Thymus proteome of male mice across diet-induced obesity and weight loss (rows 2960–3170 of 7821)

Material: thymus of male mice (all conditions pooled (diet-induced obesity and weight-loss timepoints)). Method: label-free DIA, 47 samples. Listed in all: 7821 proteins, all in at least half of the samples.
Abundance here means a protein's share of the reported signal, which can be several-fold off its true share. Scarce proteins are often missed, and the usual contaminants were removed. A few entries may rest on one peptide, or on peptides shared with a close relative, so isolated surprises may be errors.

Rank	Symbol	Description	Share (ppm)
2960	Ibtk	Inhibitor of Bruton tyrosine kinase	31
2961	Stxbp2	Syntaxin-binding protein 2	31
2962	Iap	IgE-binding protein	31
2963	Atf7ip	Activating transcription factor 7-interacting protein 1	31
2964	Mau2	MAU2 chromatid cohesion factor homolog	31
2965	Rhot1	Mitochondrial Rho GTPase 1	30
2966	Rock1	Rho-associated protein kinase 1	30
2967	Pcyt2	Ethanolamine-phosphate cytidylyltransferase	30
2968	Anapc4	Anaphase-promoting complex subunit 4	30
2969	Emc7	Endoplasmic reticulum membrane protein complex subunit 7	30
2970	IntS13	Integrator complex subunit 13	30
2971	Llph	Protein LLP homolog	30
2972	Steap4	Metalloreductase STEAP4	30
2973	Cwc25	Pre-mRNA-splicing factor CWC25 homolog	30
2974	Gstt1	Glutathione S-transferase theta-1	30
2975	Alox5ap	Arachidonate 5-lipoxygenase-activating protein	30
2976	Larp4b	La-related protein 4B	30
2977	Tmco1	Calcium load-activated calcium channel	30
2978	Crot	Peroxisomal carnitine O-octanoyltransferase	30
2979	Csrp2	Cysteine and glycine-rich protein 2	30
2980	Ap3s1	AP-3 complex subunit sigma-1	30
2981	Vti1b	Vesicle transport through interaction with t-SNAREs homolog 1B	30
2982	Tm9sf4	Transmembrane 9 superfamily member 4	30
2983	Ado	2-aminoethanethiol dioxygenase	30
2984	Exosc4	Exosome complex component RRP41	30
2985	Metap1	Methionine aminopeptidase 1	30
2986	Trim11	E3 ubiquitin-protein ligase TRIM11	30
2987	Gnpda2	Glucosamine-6-phosphate deaminase 2	30
2988	Gcdh	Glutaryl-CoA dehydrogenase, mitochondrial	30
2989	Nvl	Nuclear valosin-containing protein-like	30
2990	Tmem19	Transmembrane protein 19	30
2991	Mrps17	Small ribosomal subunit protein uS17m	30
2992	Clasp1	CLIP-associating protein 1	30
2993	Ndufaf2	NADH dehydrogenase [ubiquinone] 1 alpha subcomplex assembly factor 2	30
2994	Arfgef2	Brefeldin A-inhibited guanine nucleotide-exchange protein 2	30
2995	Sec62	Translocation protein SEC62	30
2996	Sorbs1	Sorbin and SH3 domain-containing protein 1	30
2997	Znf800	Zinc finger protein 800	30
2998	Pcif1	mRNA (2'-O-methyladenosine-N(6)-)-methyltransferase	30
2999	Hacd2	Very-long-chain (3R)-3-hydroxyacyl-CoA dehydratase 2	30
3000	Cyth1	Cytohesin-1	30
3001	Dis3l2	DIS3-like exonuclease 2	30
3002	Clptm1	Putative lipid scramblase CLPTM1	30
3003	Armc1	Armadillo repeat-containing protein 1	30
3004	Hrg	Histidine-rich glycoprotein	30
3005	Vtn	Vitronectin	30
3006	Chmp3	Charged multivesicular body protein 3	30
3007	Irag2	Inositol 1,4,5-triphosphate receptor associated 2	30
3008	Elmod2	ELMO domain-containing protein 2	30
3009	Mrps30	Large ribosomal subunit protein mL65	30
3010	Noc4l	Nucleolar complex protein 4 homolog	30
3011	Nop9	Nucleolar protein 9	30
3012	Riok1	Serine/threonine-protein kinase RIO1	30
3013	Spag9	C-Jun-amino-terminal kinase-interacting protein 4	30
3014	Tecpr1	Tectonin beta-propeller repeat-containing protein 1	30
3015	Rabif	Guanine nucleotide exchange factor MSS4	30
3016	Birc6	Dual E2 ubiquitin-conjugating enzyme/E3 ubiquitin-protein ligase BIRC6	30
3017	Polr1c	DNA-directed RNA polymerases I and III subunit RPAC1	30
3018	Fech	Ferrochelatase, mitochondrial	30
3019	Ina	Alpha-internexin	30
3020	Pgm2l1	Glucose 1,6-bisphosphate synthase	30
3021	Ces1f	Carboxylesterase 1F	30
3022	Slc7a5	Large neutral amino acids transporter small subunit 1	30
3023	Abr	Active breakpoint cluster region-related protein	30
3024	Eif4e3	Eukaryotic translation initiation factor 4E type 3	30
3025	Srpk2	SRSF protein kinase 2	30
3026	Wnk1	Serine/threonine-protein kinase WNK1	30
3027	Afg3l2	Mitochondrial inner membrane m-AAA protease component AFG3L2	30
3028	Hsbp1	Heat shock factor-binding protein 1	30
3029	Bpgm	Bisphosphoglycerate mutase	30
3030	Krtcap2	Dolichyl-diphosphooligosaccharide--protein glycosyltransferase subunit KCP2	30
3031	Efr3a	Protein EFR3 homolog A	30
3032	Dennd4c	DENN domain-containing protein 4C	30
3033	Slc27a4	Long-chain fatty acid transport protein 4	30
3034	Lrpap1	Alpha-2-macroglobulin receptor-associated protein	30
3035	Gclc	Glutamate--cysteine ligase catalytic subunit	30
3036	Plekha2	Pleckstrin homology domain-containing family A member 2	30
3037	Nif3l1	NIF3-like protein 1	30
3038	Tkfc	Triokinase/FMN cyclase	30
3039	Epcam	Epithelial cell adhesion molecule	30
3040	Psme3ip1	PSME3-interacting protein	30
3041	Gstm5	Glutathione S-transferase Mu 5	30
3042	Mcrip1	Mapk-regulated corepressor-interacting protein 1	30
3043	Fn3krp	Ketosamine-3-kinase	30
3044	Dnajb6	DnaJ homolog subfamily B member 6	30
3045	Rdh11	Retinol dehydrogenase 11	30
3046	Ggh	Gamma-glutamyl hydrolase	30
3047	Mepce	7SK snRNA methylphosphate capping enzyme	30
3048	Smap	Small acidic protein	30
3049	Dnajc11	DnaJ homolog subfamily C member 11	29
3050	Thoc5	THO complex subunit 5 homolog	29
3051	Lsm5	U6 snRNA-associated Sm-like protein LSm5	29
3052	Iigp1	Interferon-inducible GTPase 1	29
3053	Sfxn2	Sideroflexin-2	29
3054	Phf8	Histone lysine demethylase PHF8	29
3055	Lancl2	LanC-like protein 2	29
3056	Smap2	Stromal membrane-associated protein 2	29
3057	Alox15	Polyunsaturated fatty acid lipoxygenase ALOX15	29
3058	Fhl3	Four and a half LIM domains protein 3	29
3059	Riox2	Ribosomal oxygenase 2	29
3060	Lman2l	VIP36-like protein	29
3061	Myh6	Myosin-6	29
3062	Gimap1	GTPase IMAP family member 1	29
3063	Pno1	RNA-binding protein PNO1	29
3064	Colgalt1	Procollagen galactosyltransferase 1	29
3065	Casp1	Caspase-1	29
3066	Gale	UDP-glucose 4-epimerase	29
3067	Ensa	Alpha-endosulfine	29
3068	Arih1	E3 ubiquitin-protein ligase ARIH1	29
3069	Mfsd10	Major facilitator superfamily domain-containing protein 10	29
3070	Bop1	Ribosome biogenesis protein BOP1	29
3071	Eif2b1	Translation initiation factor eIF2B subunit alpha	29
3072	Sfr1	Swi5-dependent recombination DNA repair protein 1 homolog	29
3073	Dpm3	Dolichol-phosphate mannosyltransferase subunit 3	29
3074	H2-Q7	H-2 class I histocompatibility antigen, Q7 alpha chain	29
3075	Xpo4	Exportin-4	29
3076	Nxt1	NTF2-related export protein 1	29
3077	Osbpl8	Oxysterol-binding protein-related protein 8	29
3078	Mrpl58	Large ribosomal subunit protein mL62	29
3079	Cds2	Phosphatidate cytidylyltransferase 2	29
3080	Dtx3l	E3 ubiquitin-protein ligase DTX3L	29
3081	Ric8a	Chaperone Ric-8A	29
3082	Carmil2	Capping protein, Arp2/3 and myosin-I linker protein 2	29
3083	Ankrd17	Ankyrin repeat domain-containing protein 17	29
3084	Stk11ip	Serine/threonine-protein kinase 11-interacting protein	29
3085	Wiz	Protein Wiz	29
3086	Trim33	E3 ubiquitin-protein ligase TRIM33	29
3087	Stn1	CST complex subunit STN1	29
3088	Ift25	Intraflagellar transport protein 25 homolog	29
3089	Epn3	Epsin-3	29
3090	Actr10	Actin-related protein 10	29
3091	Parva	Alpha-parvin	29
3092	Kifc1	Kinesin-like protein KIFC1	29
3093	Sh3pxd2a	SH3 and PX domain-containing protein 2A	29
3094	Lnpk	Endoplasmic reticulum junction formation protein lunapark	29
3095	Dusp3	Dual specificity protein phosphatase 3	29
3096	Zw10	Centromere/kinetochore protein zw10 homolog	29
3097	Inppl1	Phosphatidylinositol 3,4,5-trisphosphate 5-phosphatase 2	29
3098	Tsr2	Pre-rRNA-processing protein TSR2 homolog	29
3099	Rbm15	RNA-binding protein 15	29
3100	Cux1	Homeobox protein cut-like 1	29
3101	Ppfia2	Liprin-alpha-2	29
3102	Zan	Zonadhesin	29
3103	Nagk	N-acetyl-D-glucosamine kinase	29
3104	Thyn1	Thymocyte nuclear protein 1	29
3105	Ist1	IST1 homolog	29
3106	Arid2	AT-rich interactive domain-containing protein 2	29
3107	Tmbim6	Bax inhibitor 1	29
3108	Itih1	Inter-alpha-trypsin inhibitor heavy chain H1	29
3109	Bag5	BAG family molecular chaperone regulator 5	29
3110	Gmeb1	Glucocorticoid modulatory element-binding protein 1	29
3111	Dhcr7	7-dehydrocholesterol reductase	29
3112	Ccnk	Cyclin-K	28
3113	Ppp1r14b	Protein phosphatase 1 regulatory subunit 14B	28
3114	Tle5	TLE family member 5	28
3115	Ppp3ca	Protein phosphatase 3 catalytic subunit alpha	28
3116	Pex3	Peroxisomal biogenesis factor 3	28
3117	Hypk	Huntingtin-interacting protein K	28
3118	Slco1a6	Solute carrier organic anion transporter family member 1A6	28
3119	Pik3r1	Phosphatidylinositol 3-kinase regulatory subunit alpha	28
3120	Ilkap	Integrin-linked kinase-associated serine/threonine phosphatase 2C	28
3121	Ndufab1	Acyl carrier protein, mitochondrial	28
3122	Pwp1	Periodic tryptophan protein 1 homolog	28
3123	Akap13	A-kinase anchor protein 13	28
3124	Loxl2	Lysyl oxidase homolog 2	28
3125	Gtf3c1	General transcription factor 3C polypeptide 1	28
3126	Irf2bp2	Interferon regulatory factor 2-binding protein 2	28
3127	Napsa	Napsin-A	28
3128	Gmppa	Mannose-1-phosphate guanylyltransferase regulatory subunit alpha	28
3129	Cops7b	COP9 signalosome complex subunit 7b	28
3130	Rabgap1l	Rab GTPase-activating protein 1-like	28
3131	Wdr26	WD repeat-containing protein 26	28
3132	Galnt7	N-acetylgalactosaminyltransferase 7	28
3133	Seh1l	Nucleoporin SEH1	28
3134	Ogfr	Opioid growth factor receptor	28
3135	Uck1	Uridine-cytidine kinase 1	28
3136	Mark3	MAP/microtubule affinity-regulating kinase 3	28
3137	Ube2g2	Ubiquitin-conjugating enzyme E2 G2	28
3138	Ube2d1	Ubiquitin-conjugating enzyme E2 D1	28
3139	Tprg1l	Tumor protein p63-regulated gene 1-like protein	28
3140	Ube2a	Ubiquitin-conjugating enzyme E2 A	28
3141	Gimap9	GTPase IMAP family member 9	28
3142	Pcyt1a	Choline-phosphate cytidylyltransferase A	28
3143	Vwa8	von Willebrand factor A domain-containing protein 8	28
3144	Mapk9	Mitogen-activated protein kinase 9	28
3145	Lsm7	U6 snRNA-associated Sm-like protein LSm7	28
3146	Mrpl54	Large ribosomal subunit protein mL54	28
3147	Arhgap15	Rho GTPase-activating protein 15	28
3148	Pgghg	Protein-glucosylgalactosylhydroxylysine glucosidase	28
3149	Rcn1	Reticulocalbin-1	28
3150	Mink1	Misshapen-like kinase 1	28
3151	Ptges2	Prostaglandin E synthase 2	28
3152	Ngly1	Peptide-N(4)-(N-acetyl-beta-glucosaminyl)asparagine amidase	28
3153	Surf6	Surfeit locus protein 6	28
3154	Abcg3	ATP-binding cassette sub-family G member 3	28
3155	Cep97	Centrosomal protein of 97 kDa	28
3156	Coq9	Ubiquinone biosynthesis protein COQ9, mitochondrial	28
3157	Clec2d	C-type lectin domain family 2 member D	28
3158	Scfd2	Sec1 family domain-containing protein 2	28
3159	Sncg	Gamma-synuclein	28
3160	Dync1li2	Cytoplasmic dynein 1 light intermediate chain 2	28
3161	Cd2bp2	CD2 antigen cytoplasmic tail-binding protein 2	28
3162	Myd88	Myeloid differentiation primary response protein MyD88	28
3163	Anapc1	Anaphase-promoting complex subunit 1	28
3164	Abhd5	1-acylglycerol-3-phosphate O-acyltransferase ABHD5	28
3165	Parn	Poly(A)-specific ribonuclease PARN	28
3166	Parp3	Protein mono-ADP-ribosyltransferase PARP3	28
3167	Dus3l	tRNA-dihydrouridine(47) synthase [NAD(P)(+)]-like	28
3168	Pfkfb4	6-phosphofructo-2-kinase/fructose-2,6-bisphosphatase 4	28
3169	Zc3hc1	Zinc finger C3HC-type protein 1	28
3170	Pfdn5	Prefoldin subunit 5	28